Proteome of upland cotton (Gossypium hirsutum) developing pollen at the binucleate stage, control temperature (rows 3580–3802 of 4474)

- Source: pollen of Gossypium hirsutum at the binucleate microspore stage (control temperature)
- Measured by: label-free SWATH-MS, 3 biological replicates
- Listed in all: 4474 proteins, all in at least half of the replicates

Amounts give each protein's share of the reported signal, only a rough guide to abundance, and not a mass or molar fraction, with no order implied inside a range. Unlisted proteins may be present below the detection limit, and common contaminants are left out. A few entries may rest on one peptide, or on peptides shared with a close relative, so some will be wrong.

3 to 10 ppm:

| Id | Protein |
| --- | --- |
| A0A1U8HQ47 |  |
| A0A1U8I6W9 |  |
| A0A1U8IMB3 |  |
| A0A1U8J4Z5 |  |
| A0A1U8J893 |  |
| A0A1U8JHY6 |  |
| A0A1U8JQY1 |  |
| A0A1U8JUF3 |  |
| A0A1U8K0C8 |  |
| A0A1U8KBH4 |  |
| A0A1U8KR78 |  |
| A0A1U8L5T7 |  |
| A0A1U8LN82 |  |
| A0A1U8MHT3 |  |
| A0A1U8MP18 |  |
| A0A1U8MXU1 |  |
| A0A1U8N6H4 |  |
| A0A1U8N805 |  |
| A0A1U8NPE7 |  |
| A0A1U8NPT6 |  |
| A0A1U8NZ89 |  |
| A0A1U8NZ92 |  |
| A0A1U8P1P2 |  |
| A0A1U8P1T2 |  |
| A0A1U8PAX2 |  |
| A0A1U8PIG6 |  |
| A0A1U8PMK3 |  |
| A0A1U8PSF1 |  |
| A0A1U8PWG2 |  |
| LIM4 | LIM domain protein a |
| LOC107886441 | Chloroplast stem-loop binding protein of 41 kDa b, chloroplastic |
| LOC107886583 | 2-methylene-furan-3-one reductase |
| LOC107887214 | Uncharacterized protein |
| LOC107888145 | Protein LURP-one-related 10 |
| LOC107888533 | Nuclear transport factor 2 |
| LOC107889027 | Perakine reductase isoform X1 |
| LOC107891292 | Zinc finger CCCH domain-containing protein 30 |
| LOC107891320 | Calcium-transporting ATPase |
| LOC107891499 | Arogenate dehydratase |
| LOC107891680 | Beta-glucosidase BoGH3B |
| LOC107891876 | Uncharacterized protein LOC107891876 |
| LOC107893261 | Histone H2A |
| LOC107893364 | Subtilisin-like protease SBT1.8 |
| LOC107893464 | CHD3-type chromatin-remodeling factor PICKLE isoform X3 |
| LOC107893489 | Uncharacterized protein At2g24330 |
| LOC107893941 | Zinc finger matrin-type protein 2 |
| LOC107895718 | Polyadenylate-binding protein 6 isoform X2 |
| LOC107896585 | Uncharacterized protein isoform X4 |
| LOC107897361 | ESCRT-related protein CHMP1B |
| LOC107897848 | 60S ribosomal protein L13 |
| LOC107898631 | Small ribosomal subunit biogenesis GTPase RsgA 1, mitochondrial isoform X1 |
| LOC107898886 | Alpha-galactosidase |
| LOC107898918 | Peroxidase |
| LOC107899118 | Alpha-crystallin domain-containing protein 22.3 isoform X2 |
| LOC107899184 | Uncharacterized protein |
| LOC107899259 | Protein MODIFIER OF SNC1 11-like isoform X1 |
| LOC107901235 | Probable polyol transporter 6 |
| LOC107901318 | Topless-related protein 4 isoform X2 |
| LOC107901650 | ER membrane protein complex subunit 4 |
| LOC107901654 | Protein RRC1-like isoform X1 |
| LOC107903525 | Universal stress protein PHOS32 isoform X1 |
| LOC107903622 | Protein VAC14 homolog |
| LOC107903729 | 21 kDa protein |
| LOC107904578 | UBA domain-containing protein |
| LOC107904862 | Quinone oxidoreductase-like protein 2 homolog |
| LOC107904866 | SH3 domain-containing protein 1 |
| LOC107905529 | Protein FREE1 |
| LOC107905996 | Inositol-1-monophosphatase |
| LOC107906062 | 25.3 kDa vesicle transport protein isoform X1 |
| LOC107906351 | Glutamyl-tRNA reductase-binding protein, chloroplastic isoform X1 |
| LOC107906437 | Protein RAE1 |
| LOC107906455 | Pre-mRNA-processing-splicing factor 8A |
| LOC107906479 | Late embryogenesis abundant protein 1 |
| LOC107906719 | DNA damage-repair/toleration protein DRT100 |
| LOC107907241 | Probable inactive receptor kinase At2g26730 |
| LOC107908474 | 26S proteasome non-ATPase regulatory subunit 1 homolog |
| LOC107908741 | Splicing factor 3A subunit 2 |
| LOC107909000 | Armadillo-like repeats domain-containing protein |
| LOC107909129 | Single-stranded DNA-binding protein WHY2, mitochondrial |
| LOC107909565 | Caffeoylshikimate esterase |
| LOC107909666 | 2-methylene-furan-3-one reductase |
| LOC107909706 | Plant intracellular Ras-group-related LRR protein 3 |
| LOC107910145 | Protein SPIRAL1-like 1 |
| LOC107910188 | 7-methyl-GTP pyrophosphatase isoform X3 |
| LOC107910365 | Floral homeotic protein PMADS 2-like |
| LOC107913078 | ATPase family AAA domain-containing protein 3C |
| LOC107913425 | Ubiquitin-like modifier-activating enzyme 5 |
| LOC107913632 | UDP-glucuronate decarboxylase |
| LOC107913952 | Auxin-repressed 12.5 kDa protein isoform X2 |
| LOC107914011 | Mitochondrial phosphate carrier protein 3, mitochondrial |
| LOC107914049 | Ran-binding protein M homolog |
| LOC107914325 | Probable 2-oxoglutarate-dependent dioxygenase At3g50210 isoform X2 |
| LOC107914362 | GLABRA2 expression modulator |
| LOC107914467 | glucose-6-phosphate 1-epimerase |
| LOC107914678 | Signal peptide peptidase-like 5 isoform X3 |
| LOC107915406 | Uncharacterized protein LOC107915406 |
| LOC107915830 | TPR repeat-containing thioredoxin TTL1 |
| LOC107916110 | Uncharacterized protein At4g15545 isoform X3 |
| LOC107916225 | Flowering time control protein FCA isoform X1 |
| LOC107916281 | Transcription factor RF2b |
| LOC107916651 | 60S acidic ribosomal protein P1 |
| LOC107916832 | PSME3-interacting protein |
| LOC107917889 | Probable 2,3-bisphosphoglycerate-independent phosphoglycerate mutase |
| LOC107918079 | 60S ribosomal protein L4 |
| LOC107918211 | Pre-mRNA-processing protein 40C isoform X2 |
| LOC107919960 | 2-oxoadipate dioxygenase/decarboxylase |
| LOC107920425 | Nucleolin 1 isoform X10 |
| LOC107920704 | Peptidyl-prolyl cis-trans isomerase |
| LOC107920765 | TraB domain-containing protein |
| LOC107920789 | DNA replication licensing factor MCM4 |
| LOC107921338 | Late embryogenesis abundant protein 46 |
| LOC107922286 | PsbP domain-containing protein 3, chloroplastic |
| LOC107923860 | Chorismate synthase |
| LOC107923871 | Probable polygalacturonase |
| LOC107925511 | Complex III subunit 9 |
| LOC107925883 | 26S proteasome regulatory subunit 4 homolog A |
| LOC107926288 | Glucosidase 2 subunit beta |
| LOC107926738 | GPI-anchor transamidase isoform X2 |
| LOC107927107 | Protein TIC110, chloroplastic |
| LOC107927151 | Lactoylglutathione lyase |
| LOC107927827 | Trafficking protein particle complex subunit 2-like protein |
| LOC107927943 | RNA-binding protein 39 |
| LOC107928123 | Momilactone A synthase |
| LOC107928129 | Fra a 1-associated protein |
| LOC107928250 | Single-stranded DNA-binding protein WHY2, mitochondrial |
| LOC107929141 | Uncharacterized protein |
| LOC107929560 | Phosphatidylserine decarboxylase proenzyme 2 |
| LOC107930061 | Ubiquitin carboxyl-terminal hydrolase MINDY-1 |
| LOC107930173 | Uncharacterized protein LOC107930173 |
| LOC107930453 | 60S acidic ribosomal protein P1 |
| LOC107931213 | Thioredoxin-like 3-3 |
| LOC107932143 | Heterogeneous nuclear ribonucleoprotein 1 |
| LOC107932612 | Photosystem II repair protein PSB27-H1, chloroplastic |
| LOC107932637 | Mitochondrial arginine transporter BAC2 isoform X1 |
| LOC107932741 | Sulfotransferase |
| LOC107932879 | Golgin candidate 1 isoform X2 |
| LOC107933140 | Autophagy-related protein 101 |
| LOC107933413 | Ribosomal RNA-processing protein 40 |
| LOC107933531 | Rhodanese-like domain-containing protein 4, chloroplastic |
| LOC107933651 | Coatomer subunit zeta |
| LOC107935131 | Uncharacterized protein isoform X1 |
| LOC107935845 | Protein ABA DEFICIENT 4, chloroplastic isoform X1 |
| LOC107935985 | Protein FATTY ACID EXPORT 3, chloroplastic isoform X1 |
| LOC107936222 | Cytochrome b5 |
| LOC107936471 | Sorbitol dehydrogenase isoform X1 |
| LOC107936475 | Anamorsin homolog |
| LOC107936549 | Phosphatidylinositol/phosphatidylcholine transfer protein SFH12 isoform X2 |
| LOC107936782 | Replication protein A 14 kDa subunit B |
| LOC107937273 | Probable polygalacturonase At1g80170 |
| LOC107937312 | Serine-aspartate repeat-containing protein F |
| LOC107937912 | Putative gamma-glutamylcyclotransferase |
| LOC107938692 | AUGMIN subunit 7 |
| LOC107939312 | GDSL esterase/lipase At5g62930 isoform X2 |
| LOC107940531 | Malate dehydrogenase |
| LOC107940949 | D-glycerate 3-kinase, chloroplastic |
| LOC107941084 | Small ribosomal subunit protein uS17c |
| LOC107941414 | FGGY carbohydrate kinase domain-containing protein |
| LOC107941442 | Chaperone protein ClpB1 |
| LOC107941846 | Protein phosphatase inhibitor 2 isoform X1 |
| LOC107941978 | General transcription and DNA repair factor IIH subunit TFB1-1 |
| LOC107942029 | 50S ribosomal protein L25 |
| LOC107942356 | Protein SGT1 homolog |
| LOC107943466 | Nuclear pore complex protein NUP155 |
| LOC107943927 | Cytochrome c oxidase subunit 6b-1 |
| LOC107944807 | UBA domain-containing protein |
| LOC107944997 | Uncharacterized protein |
| LOC107945013 | Coatomer subunit alpha |
| LOC107945099 | SEC1 family transport protein SLY1 |
| LOC107945110 | Mitochondrial fission 1 protein |
| LOC107945172 | PB1 domain-containing protein |
| LOC107945388 | Uncharacterized protein isoform X1 |
| LOC107945394 | Ras-related protein RABH1e |
| LOC107945662 | Pentatricopeptide repeat-containing protein At4g36680, mitochondrial |
| LOC107945773 | Hexosyltransferase |
| LOC107946256 | ALBINO3-like protein 1, chloroplastic |
| LOC107946743 | AT-hook motif nuclear-localized protein |
| LOC107947121 | E3 ubiquitin-protein ligase UBR7 |
| LOC107948230 | Serine/threonine-protein phosphatase |
| LOC107948540 | AP-1 complex subunit gamma |
| LOC107948680 | Probable protein phosphatase 2C 39 |
| LOC107949722 | Desiccation-related protein PCC13-62 |
| LOC107949783 | Ras GTPase-activating protein-binding protein 2-like isoform X1 |
| LOC107949794 | Uncharacterized protein At2g39795, mitochondrial |
| LOC107950321 | Eukaryotic translation initiation factor 3 subunit G |
| LOC107950764 | Acyl carrier protein |
| LOC107950992 | RNA polymerase II degradation factor 1 |
| LOC107951232 | DExH-box ATP-dependent RNA helicase DExH14 isoform X1 |
| LOC107951282 | Uncharacterized protein isoform X1 |
| LOC107951304 | NifU-like protein 1, chloroplastic |
| LOC107951522 | Uncharacterized protein C57A10.07 |
| LOC107951796 | HIV Tat-specific factor 1 homolog isoform X3 |
| LOC107951927 | Protein MODIFIED TRANSPORT TO THE VACUOLE 1 |
| LOC107952123 | 2-C-methyl-D-erythritol 2,4-cyclodiphosphate synthase |
| LOC107952710 | 40S ribosomal protein S8 |
| LOC107953195 | Histone H2A |
| LOC107953382 | Scopoletin glucosyltransferase |
| LOC107953545 | UPF0426 protein At1g28150, chloroplastic |
| LOC107953798 | NADP-dependent glyceraldehyde-3-phosphate dehydrogenase |
| LOC107954596 | Elongation factor G, mitochondrial |
| LOC107955099 | Polyadenylate-binding protein 1 isoform X1 |
| LOC107955218 | Uncharacterized protein isoform X5 |
| LOC107955357 | SUN domain-containing protein 1 |
| LOC107957255 | Digalactosyldiacylglycerol synthase 2, chloroplastic |
| LOC107957409 | Splicing factor U2af large subunit |
| LOC107957634 | Cytochrome c |
| LOC107957898 | peptidylprolyl isomerase |
| LOC107958724 | Cell wall hydroxyproline-rich glycoprotein |
| LOC107958916 | E3 ubiquitin-protein ligase KEG |
| LOC107959237 | Structural maintenance of chromosomes protein |
| LOC107959555 | IST1 homolog |
| LOC107959573 | Uncharacterized protein isoform X2 |
| LOC107960342 | 60S acidic ribosomal protein P0 |
| LOC107960443 | Probable alpha,alpha-trehalose-phosphate synthase [UDP-forming] 7 |
| LOC107961992 | ATP synthase gamma chain, chloroplastic |
| LOC107962433 | phosphoglycerate mutase (2,3-diphosphoglycerate-dependent) |
| LOC107962691 | Vacuolar protein sorting-associated protein 32 homolog 2 |
| LOC107962740 | Sugar transport protein 14 |
| LOC107962802 | L-ascorbate peroxidase |
| LOC107962949 | low-specificity L-threonine aldolase |
| LOC121202994 | PB1 domain-containing protein |
| LOC121203006 | Protein FLX-like 4 |
| psaA | Photosystem I P700 chlorophyll a apoprotein A1 |
| psbD | Photosystem II D2 protein |